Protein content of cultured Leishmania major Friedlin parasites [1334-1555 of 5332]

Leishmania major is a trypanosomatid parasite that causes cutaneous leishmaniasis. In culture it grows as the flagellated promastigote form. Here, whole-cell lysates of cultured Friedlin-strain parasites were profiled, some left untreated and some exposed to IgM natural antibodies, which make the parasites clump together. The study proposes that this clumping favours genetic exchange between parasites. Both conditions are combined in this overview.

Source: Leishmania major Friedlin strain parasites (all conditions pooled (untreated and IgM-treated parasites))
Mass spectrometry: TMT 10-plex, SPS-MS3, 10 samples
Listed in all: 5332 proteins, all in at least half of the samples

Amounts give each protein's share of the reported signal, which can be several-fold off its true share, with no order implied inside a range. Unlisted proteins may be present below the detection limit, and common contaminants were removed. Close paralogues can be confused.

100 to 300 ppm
gene name,protein id,description
LmjF.02.0050,LmjF.02.0050:mRNA-p1,"cytochrome b-domain protein, putative"
LmjF.02.0240,LmjF.02.0240:mRNA-p1,"glycosyltransferase (GlcNAc), putative"
LmjF.03.0190,LmjF.03.0190:mRNA-p1,"U2 splicing auxiliary factor, putative"
LmjF.03.0770,LmjF.03.0770:mRNA-p1,"Ubiquitin-like domain containing protein, putative"
LmjF.03.0900,LmjF.03.0900:mRNA-p1,"peter pan protein, putative"
LmjF.04.0123,LmjF.04.0123:mRNA-p1,"hypothetical protein, conserved"
LmjF.04.0280,LmjF.04.0280:mRNA-p1,"adenosine monophosphate deaminase, putative"
LmjF.04.1050,LmjF.04.1050:mRNA-p1,"acyltransferase-like protein, copy 2"
LmjF.04.1220,LmjF.04.1220:mRNA-p1,"hypothetical protein, conserved"
LmjF.05.0080,LmjF.05.0080:mRNA-p1,"Rrp15p, putative"
LmjF.05.0190,LmjF.05.0190:mRNA-p1,"Fip1 motif/Zinc finger C-x8-C-x5-C-x3-H type (and similar), putative"
LmjF.05.0200,LmjF.05.0200:mRNA-p1,"50S ribosome-binding GTPase, putative"
LmjF.05.0450,LmjF.05.0450:mRNA-p1,"hypothetical protein, conserved"
LmjF.05.1060,LmjF.05.1060:mRNA-p1,"ATPase, putative"
LmjF.05.1100,LmjF.05.1100:mRNA-p1,"methyltransferase domain containing protein, putative"
LmjF.05.1190,LmjF.05.1190:mRNA-p1,"Bait on Hook 2, putative"
LmjF.06.0670,LmjF.06.0670:mRNA-p1,"hypothetical protein, conserved"
LmjF.06.0920,LmjF.06.0920:mRNA-p1,"hypothetical protein, conserved"
LmjF.06.1240,LmjF.06.1240:mRNA-p1,"FAD binding domain containing protein, putative"
LmjF.07.0120,LmjF.07.0120:mRNA-p1,"Sec7 domain containing protein, putative"
LmjF.07.0300,LmjF.07.0300:mRNA-p1,"hypothetical protein, conserved"
LmjF.07.0350,LmjF.07.0350:mRNA-p1,"hypothetical protein, conserved"
LmjF.07.0470,LmjF.07.0470:mRNA-p1,pre-rrna-processing protein tsr1 homolog
LmjF.07.0700,LmjF.07.0700:mRNA-p1,topoisomerase-related function protein-like protein
LmjF.07.0805,LmjF.07.0805:mRNA-p1,"N-acetylglucosamine-phosphate mutase, putative"
LmjF.07.0940,LmjF.07.0940:mRNA-p1,"Domain of unknown function (DUF3437), putative"
LmjF.07.1030,LmjF.07.1030:mRNA-p1,"peptidyl-prolyl cis-trans isomerase/rotamase, putative"
LmjF.08.0070,LmjF.08.0070:mRNA-p1,"Putative zinc finger motif, C2HC5-type/ASCH domain containing protein, putative"
LmjF.08.0080,LmjF.08.0080:mRNA-p1,"ATP-dependent DEAD/H RNA helicase, putative"
LmjF.08.0290,LmjF.08.0290:mRNA-p1,"iron superoxide dismutase A, mitochondrial"
LmjF.08.0870,LmjF.08.0870:mRNA-p1,"hypothetical protein, unknown function"
LmjF.09.0410,LmjF.09.0410:mRNA-p1,"kinetoplastid kinetochore protein 19, putative"
LmjF.09.0980,LmjF.09.0980:mRNA-p1,"hypothetical protein, conserved"
LmjF.10.0450,LmjF.10.0450:mRNA-p1,"4F5 protein family/Zinc-binding, putative"
LmjF.10.0465,LmjF.10.0465:mRNA-p1,"GP63, leishmanolysin"
LmjF.10.0630,LmjF.10.0630:mRNA-p1,Flagellum adhesion protein 1
LmjF.10.1260,LmjF.10.1260:mRNA-p1,"Beta-1,2 mannoside phosphorylase, putative"
LmjF.11.0490,LmjF.11.0490:mRNA-p1,tetratricopeptide repeat (TPR) protein
LmjF.11.0900,LmjF.11.0900:mRNA-p1,"60S ribosomal protein L24, putative"
LmjF.11.0930,LmjF.11.0930:mRNA-p1,"hypothetical protein, conserved"
LmjF.12.0010,LmjF.12.0010.1:mRNA-p1,"translation initiation factor EIF-2b alpha subunit, putative"
LmjF.12.0700,LmjF.12.0700:mRNA-p1,"hypothetical protein, conserved"
LmjF.13.0110,LmjF.13.0110:mRNA-p1,"SURF1 family, putative"
LmjF.13.0260,LmjF.13.0260:mRNA-p1,"N-acetyltransferase subunit ARD1, putative"
LmjF.13.0680,LmjF.13.0680:mRNA-p1,"Metallopeptidase family M24, putative"
LmjF.13.0850,LmjF.13.0850:mRNA-p1,"hypothetical protein, conserved"
LmjF.13.0950,LmjF.13.0950:mRNA-p1,"actin-like protein, putative"
LmjF.13.1520,LmjF.13.1520:mRNA-p1,"ATPase family associated with various cellular activities (AAA), putative"
LmjF.14.0990,LmjF.14.0990:mRNA-p1,ADP/ATP mitochondrial carrier-like protein
LmjF.14.1020,LmjF.14.1020:mRNA-p1,"hypothetical protein, conserved"
LmjF.14.1180,LmjF.14.1180:mRNA-p1,"poly(A) polymerase, putative"
LmjF.15.0240,LmjF.15.0240:mRNA-p1,"sterol carrier protein, putative"
LmjF.15.0270,LmjF.15.0270:mRNA-p1,"replication Factor A 28 kDa subunit, putative"
LmjF.15.0820,LmjF.15.0820:mRNA-p1,"GDP dissociation inhibitor, putative"
LmjF.15.1330,LmjF.15.1330:mRNA-p1,"actin-like protein, putative"
LmjF.15.1520,LmjF.15.1520:mRNA-p1,"hypothetical protein, conserved"
LmjF.16.0230,LmjF.16.0230:mRNA-p1,Protein tyrosine phosphatase PRL-1
LmjF.16.0730,LmjF.16.0730:mRNA-p1,"ubiquitin hydrolase, putative"
LmjF.16.0890,LmjF.16.0890:mRNA-p1,"Nucleolar protein,Nop52, putative"
LmjF.16.1360,LmjF.16.1360:mRNA-p1,"amidase, putative"
LmjF.16.1410,LmjF.16.1410.2:mRNA-p1,"hypothetical protein, conserved"
LmjF.18.0230,LmjF.18.0230:mRNA-p1,"60S ribosomal protein L7, putative"
LmjF.18.0350,LmjF.18.0350:mRNA-p1,"ATP12 chaperone protein, putative"
LmjF.18.0550,LmjF.18.0550:mRNA-p1,"hypothetical protein, conserved"
LmjF.18.0590,LmjF.18.0590:mRNA-p1,"RNA binding protein, putative"
LmjF.18.0610,LmjF.18.0610:mRNA-p1,"ATP-dependent zinc metallopeptidase, putative"
LmjF.18.1290,LmjF.18.1290:mRNA-p1,"mitochondrial carrier protein, putative"
LmjF.19.0620,LmjF.19.0620:mRNA-p1,"hypothetical protein, conserved"
LmjF.19.1010,LmjF.19.1010:mRNA-p1,"WD domain, G-beta repeat, putative"
LmjF.20.0140,LmjF.20.0140:mRNA-p1,"hypothetical protein, conserved"
LmjF.20.0260,LmjF.20.0260:mRNA-p1,"Midasin, putative"
LmjF.20.0580,LmjF.20.0580:mRNA-p1,"MORN repeat, putative"
LmjF.20.0970,LmjF.20.0970:mRNA-p1,"1,2-Dihydroxy-3-keto-5-methylthiopentene dioxygenase, putative"
LmjF.20.1130,LmjF.20.1130.2:mRNA-p1,DNAj-like protein
LmjF.20.1500,LmjF.20.1500:mRNA-p1,"hypothetical protein, conserved"
LmjF.20.1670,LmjF.20.1670:mRNA-p1,"ribosome biogenesis protein, putative"
LmjF.21.0700,LmjF.21.0700:mRNA-p1,"dual specificity protein phosphatase, putative"
LmjF.21.0940,LmjF.21.0940.2:mRNA-p1,"hypothetical protein, conserved"
LmjF.21.1610,LmjF.21.1610:mRNA-p1,"hypothetical protein, conserved"
LmjF.21.1800,LmjF.21.1800:mRNA-p1,"vacuolar ATP synthase, putative"
LmjF.22.0030,LmjF.22.0030:mRNA-p1,"60S ribosomal protein L11 (L5, L16)"
LmjF.22.0060,LmjF.22.0060:mRNA-p1,transcription factor-like protein
LmjF.22.0230,LmjF.22.0230:mRNA-p1,"amino acid permease, putative"
LmjF.22.0990,LmjF.22.0990:mRNA-p1,"hypothetical protein, conserved"
LmjF.22.1030,LmjF.22.1030:mRNA-p1,"hypothetical protein, conserved"
LmjF.22.1140,LmjF.22.1140:mRNA-p1,"adaptor complex AP-1 medium subunit, putative"
LmjF.22.1430,LmjF.22.1430:mRNA-p1,fk506-binding protein 1-like protein
LmjF.23.0030,LmjF.23.0030:mRNA-p1,Beta propeller protein 1
LmjF.23.0340,LmjF.23.0340:mRNA-p1,"(H+)-ATPase G subunit, putative"
LmjF.23.0430,LmjF.23.0430:mRNA-p1,aldose 1-epimerase-like protein
LmjF.23.0680,LmjF.23.0680:mRNA-p1,"mitochondrial DNA primase, putative"
LmjF.23.0830,LmjF.23.0830:mRNA-p1,Na/H antiporter-like protein
LmjF.23.1190,LmjF.23.1190:mRNA-p1,"hypothetical protein, conserved"
LmjF.23.1480,LmjF.23.1480:mRNA-p1,"alanine racemase, putative"
LmjF.24.0130,LmjF.24.0130:mRNA-p1,WD40/YVTN repeat-like-containing protein
LmjF.24.0450,LmjF.24.0450:mRNA-p1,"Protein of unknown function (DUF3184), putative"
LmjF.24.0830,LmjF.24.0830:mRNA-p1,"Mitochondrial SSU ribosomal protein, putative"
LmjF.24.1060,LmjF.24.1060:mRNA-p1,"AKAP7 25 RNA ligase-like domain containing protein, putative"
LmjF.24.1120,LmjF.24.1120:mRNA-p1,"hypothetical protein, conserved"
LmjF.24.1220,LmjF.24.1220:mRNA-p1,"RNA-binding protein 38, putative"
LmjF.24.1850,LmjF.24.1850:mRNA-p1,hypothetical predicted multi-pass transmembrane protein
LmjF.24.1900,LmjF.24.1900:mRNA-p1,"WD domain, G-beta repeat/PFU (PLAA family ubiquitin binding), putative"
LmjF.24.1990,LmjF.24.1990:mRNA-p1,"hypothetical protein, conserved"
LmjF.25.0290,LmjF.25.0290:mRNA-p1,"RNA-binding protein, putative"
LmjF.25.1100,LmjF.25.1100:mRNA-p1,DNAj-like protein
LmjF.25.1210,LmjF.25.1210:mRNA-p1,"hypothetical protein, conserved"
LmjF.25.1560,LmjF.25.1560:mRNA-p1,"CMGC/CLK family protein kinase, putative"
LmjF.25.1600,LmjF.25.1600:mRNA-p1,"hypothetical protein, conserved"
LmjF.25.1980,LmjF.25.1980:mRNA-p1,"hypothetical protein, conserved"
LmjF.25.2040,LmjF.25.2040:mRNA-p1,"hypothetical protein, conserved"
LmjF.26.0240,LmjF.26.0240:mRNA-p1,"Eukaryotic translation initiation factor 4E type 6, putative"
LmjF.26.0840,LmjF.26.0840:mRNA-p1,"hypothetical protein, conserved"
LmjF.26.1120,LmjF.26.1120:mRNA-p1,"axonemal dynein light chain, putative"
LmjF.26.1980,LmjF.26.1980:mRNA-p1,"hypothetical protein, conserved"
LmjF.26.2360,LmjF.26.2360:mRNA-p1,"SLY1 protein, putative"
LmjF.26.2370,LmjF.26.2370:mRNA-p1,"SPRY domain/HECT-domain (ubiquitin-transferase), putative"
LmjF.27.0270,LmjF.27.0270:mRNA-p1,"hypothetical protein, conserved"
LmjF.27.0700,LmjF.27.0700:mRNA-p1,"hypothetical protein, conserved"
LmjF.27.1210,LmjF.27.1210:mRNA-p1,"translation initiation factor eIF2B delta subunit, putative"
LmjF.27.1480,LmjF.27.1480:mRNA-p1,"cyclic nucleotide-binding domain containing protein, putative"
LmjF.27.1630,LmjF.27.1630:mRNA-p1,"inner dynein arm I1 intermediate chain, axonemal"
LmjF.27.1895,LmjF.27.1895:mRNA-p1,"hypothetical protein, conserved"
LmjF.27.2000,LmjF.27.2000:mRNA-p1,"GMP-PDE, delta subunit, putative"
LmjF.27.2130,LmjF.27.2130:mRNA-p1,"hypothetical protein, conserved"
LmjF.27.2200,LmjF.27.2200:mRNA-p1,"thioredoxin, putative"
LmjF.28.0330,LmjF.28.0330:mRNA-p1,"rrp44p homologue, putative"
LmjF.28.0380,LmjF.28.0380:mRNA-p1,"saccharopine dehydrogenase, putative"
LmjF.28.0490,LmjF.28.0490:mRNA-p1,"propionyl-coa carboxylase beta chain, putative"
LmjF.28.0570,LmjF.28.0570:mRNA-p1,"major surface protease gp63, putative"
LmjF.28.1740,LmjF.28.1740:mRNA-p1,"NOL1/NOP2/sun family, putative"
LmjF.28.1780,LmjF.28.1780:mRNA-p1,"DNA topoisomerase III, putative"
LmjF.28.1860,LmjF.28.1860:mRNA-p1,"Domain of unknown function (DUF4586), putative"
LmjF.28.2200,LmjF.28.2200:mRNA-p1,"Mannosyl oligosaccharide glucosidase, putative"
LmjF.28.2400,LmjF.28.2400:mRNA-p1,"tRNA methyltransferase complex GCD14 subunit, putative"
LmjF.28.2890,LmjF.28.2890:mRNA-p1,"hypothetical protein, conserved"
LmjF.29.0340,LmjF.29.0340:mRNA-p1,UBX domain-containing protein
LmjF.29.1010,LmjF.29.1010:mRNA-p1,"putative NAD(P)H quinone oxidoreductase, PIG3 family, putative"
LmjF.29.1030,LmjF.29.1030:mRNA-p1,"hypothetical protein, conserved"
LmjF.29.1040,LmjF.29.1040:mRNA-p1,Flagellar Member 6
LmjF.29.1600,LmjF.29.1600:mRNA-p1,"endomembrane protein 70, putative"
LmjF.29.1820,LmjF.29.1820:mRNA-p1,"Tob55, putative"
LmjF.29.2020,LmjF.29.2020:mRNA-p1,"5-AMP-activated protein kinase catalytic subunit alpha, putative"
LmjF.29.2100,LmjF.29.2100:mRNA-p1,Present in the outer mitochondrial membrane proteome 37
LmjF.29.2110,LmjF.29.2110:mRNA-p1,"UDP-glucose:glycoprotein glucosyltransferase, putative"
LmjF.29.2190,LmjF.29.2190:mRNA-p1,"hypothetical protein, conserved"
LmjF.29.2310,LmjF.29.2310:mRNA-p1,enoyl-CoA hydratase/isomerase-like protein
LmjF.29.2710,LmjF.29.2710:mRNA-p1,"Right handed beta helix region, putative"
LmjF.30.0080,LmjF.30.0080:mRNA-p1,"mitotic cyclin, putative"
LmjF.30.0410,LmjF.30.0410:mRNA-p1,WD-40 repeat protein
LmjF.30.0930,LmjF.30.0930:mRNA-p1,"conserved hypothetical protein, putative"
LmjF.30.1120,LmjF.30.1120:mRNA-p1,"importin alpha, putative"
LmjF.30.1240,LmjF.30.1240:mRNA-p1,"calcium-binding protein, putative"
LmjF.30.1250,LmjF.30.1250:mRNA-p1,"pyridoxal kinase, putative"
LmjF.30.1830,LmjF.30.1830:mRNA-p1,"splicing factor 3a, putative"
LmjF.30.2370,LmjF.30.2370:mRNA-p1,ADP-ribosylation factor-like protein
LmjF.30.2390,LmjF.30.2390:mRNA-p1,"hypothetical protein, conserved"
LmjF.30.2620,LmjF.30.2620:mRNA-p1,"hypothetical protein, conserved"
LmjF.30.3150,LmjF.30.3150:mRNA-p1,"Translocon-associated protein beta (TRAPB), putative"
LmjF.31.0340,LmjF.31.0340:mRNA-p1,"amino acid transporter aATP11, putative"
LmjF.31.0700,LmjF.31.0700:mRNA-p1,"ATP-dependent zinc metallopeptidase, putative"
LmjF.31.1500,LmjF.31.1500:mRNA-p1,"hypothetical protein, conserved"
LmjF.31.1570,LmjF.31.1570:mRNA-p1,"cytochrome c oxidase VIII (COX VIII), putative"
LmjF.31.2270,LmjF.31.2270:mRNA-p1,"hypothetical protein, conserved"
LmjF.31.2960,LmjF.31.2960:mRNA-p1,"Repressor of differentiation kinase 2, putative"
LmjF.32.0140,LmjF.32.0140:mRNA-p1,Flagellum attachment zone protein 9
LmjF.32.0380,LmjF.32.0380:mRNA-p1,"hypothetical protein, conserved"
LmjF.32.0430,LmjF.32.0430:mRNA-p1,"60S ribosomal protein L17, putative"
LmjF.32.0470,LmjF.32.0470:mRNA-p1,"hypothetical protein, conserved"
LmjF.32.0630,LmjF.32.0630.1:mRNA-p1,"AmmeMemoRadiSam system protein A/uncharacterized protein, PH0010 family, putative"
LmjF.32.0970,LmjF.32.0970:mRNA-p1,"hypothetical protein, conserved"
LmjF.32.2340,LmjF.32.2340:mRNA-p1,"cytochrome-b5 reductase, putative"
LmjF.32.2810,LmjF.32.2810:mRNA-p1,"RNA-binding protein, putative"
LmjF.32.2910,LmjF.32.2910:mRNA-p1,"ubiquitin hydrolase, putative"
LmjF.32.2980,LmjF.32.2980:mRNA-p1,ATP binding protein-like protein
LmjF.32.3450,LmjF.32.3450:mRNA-p1,"zinc-finger of a C2HC-type, putative"
LmjF.33.0140,LmjF.33.0140:mRNA-p1,"Ankyrin repeats (3 copies), putative"
LmjF.33.1370,LmjF.33.1370:mRNA-p1,"hypothetical protein, conserved"
LmjF.33.1700,LmjF.33.1700:mRNA-p1,chromatin-remodeling complex atpase chain iswi
LmjF.33.1910,LmjF.33.1910:mRNA-p1,"ribosome assembly protein RRB1, putative"
LmjF.34.0360,LmjF.34.0360:mRNA-p1,"DNA-directed RNA polymerase III subunit C1, putative"
LmjF.34.0610,LmjF.34.0610:mRNA-p1,enoyl-
LmjF.34.0750,LmjF.34.0750:mRNA-p1,"hypothetical protein, conserved"
LmjF.34.1060,LmjF.34.1060:mRNA-p1,"mitochondrial ATP-dependent zinc metallopeptidase, putative"
LmjF.34.2090,LmjF.34.2090:mRNA-p1,"protein kinase, putative"
LmjF.34.2420,LmjF.34.2420:mRNA-p1,"dolichyl-P-Man:GDP-Man1GlcNAc2-PP-dolichyl alpha-1,3-mannosyltransferase, putative"
LmjF.34.2950,LmjF.34.2950:mRNA-p1,"EF-hand domain pair, putative"
LmjF.34.3740,LmjF.34.3740:mRNA-p1,serine palmitoyltransferase-like protein
LmjF.34.3820,LmjF.34.3820:mRNA-p1,"TPR repeat, putative"
LmjF.34.3860,LmjF.34.3860:mRNA-p1,small nuclear ribonucleoprotein sm d3
LmjF.34.4070,LmjF.34.4070:mRNA-p1,"hypothetical protein, conserved"
LmjF.35.0190,LmjF.35.0190:mRNA-p1,"NLI interacting factor-like phosphatase, putative"
LmjF.35.0670,LmjF.35.0670:mRNA-p1,"hypothetical protein, conserved"
LmjF.35.0980,LmjF.35.0980:mRNA-p1,aldose 1-epimerase-like protein
LmjF.35.1090,LmjF.35.1090:mRNA-p1,"Nucleolar protein 111, putative"
LmjF.35.1200,LmjF.35.1200:mRNA-p1,"pre-mRNA splicing factor ATP-dependent RNA helicase, putative"
LmjF.35.1330,LmjF.35.1330:mRNA-p1,"thioredoxin, putative"
LmjF.35.1480,LmjF.35.1480:mRNA-p1,arginase
LmjF.35.1820,LmjF.35.1820:mRNA-p1,"Eukaryotic rRNA processing protein EBP2, putative"
LmjF.35.1990,LmjF.35.1990:mRNA-p1,"U3 small nucleolar RNA-associated protein 6, putative"
LmjF.35.2120,LmjF.35.2120:mRNA-p1,"R-SNARE protein, putative"
LmjF.35.2420,LmjF.35.2420:mRNA-p1,Autophagy-related protein 24
LmjF.35.2800,LmjF.35.2800:mRNA-p1,"Alpha/beta hydrolase family, putative"
LmjF.35.4160,LmjF.35.4160:mRNA-p1,"Protein of unknown function (DUF2009), putative"
LmjF.35.4810,LmjF.35.4810:mRNA-p1,"BRCA1 C Terminus (BRCT) domain containing protein, putative"
LmjF.36.0310,LmjF.36.0310:mRNA-p1,"dolicholphosphate-mannose synthase, putative"
LmjF.36.0530,LmjF.36.0530:mRNA-p1,protein phosphatase 2C-like protein
LmjF.36.0970,LmjF.36.0970:mRNA-p1,"hypothetical protein, conserved"
LmjF.36.1810,LmjF.36.1810:mRNA-p1,"MORN repeat, putative"
LmjF.36.2470,LmjF.36.2470:mRNA-p1,"acid phosphatase, putative"
LmjF.36.2570,LmjF.36.2570:mRNA-p1,membrane-bound acid phosphatase precursor
LmjF.36.2720,LmjF.36.2720:mRNA-p1,transportin2-like protein
LmjF.36.2980,LmjF.36.2980:mRNA-p1,"bromodomain factor 2 protein, putative"
LmjF.36.3280,LmjF.36.3280:mRNA-p1,"Enoyl-CoA hydratase/isomerase family/2-enoyl-CoA Hydratase C-terminal region, putative"
LmjF.36.3750,LmjF.36.3750:mRNA-p1,"40S ribosomal protein S27-1, putative"
LmjF.36.4560,LmjF.36.4560:mRNA-p1,"PSP1 C-terminal conserved region, putative"
LmjF.36.4930,LmjF.36.4930:mRNA-p1,"translation initiation factor 2 subunit, putative"
LmjF.36.5290,LmjF.36.5290:mRNA-p1,"hypothetical protein, conserved"
LmjF.36.5700,LmjF.36.5700:mRNA-p1,"hypothetical protein, conserved"
LmjF.36.6160,LmjF.36.6160:mRNA-p1,"hypothetical protein, conserved"
LmjF.36.6430,LmjF.36.6430:mRNA-p1,protein transport protein Sec23-like protein
LmjF.36.6730,LmjF.36.6730:mRNA-p1,"hypothetical protein, conserved"
LmjF.36.6960,LmjF.36.6960:mRNA-p1,elks delta-like protein